# Phaeodactylum tricornutum rps9 – Small ribosomal subunit protein uS9c

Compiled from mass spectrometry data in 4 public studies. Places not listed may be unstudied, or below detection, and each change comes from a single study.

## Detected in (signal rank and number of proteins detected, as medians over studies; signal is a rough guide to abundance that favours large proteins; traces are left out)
- cultured cells | #690 of 3100 (4 studies, 330 to 1400)
- cultured cells (Phaeodactylum tricornutum with Marinobacter sp.) | #1300 of 4300 (1 study)
- cultured cells (Phaeodactylum tricornutum with Rhodophyticola sp.) | #1400 of 4600 (1 study)

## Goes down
- Phaeodactylum tricornutum cells acclimated to medium light (200 umol photons m-2 s-1); CpFTSY knockout vs wild type, both acclimated to medium light: 1.5-fold (n=5)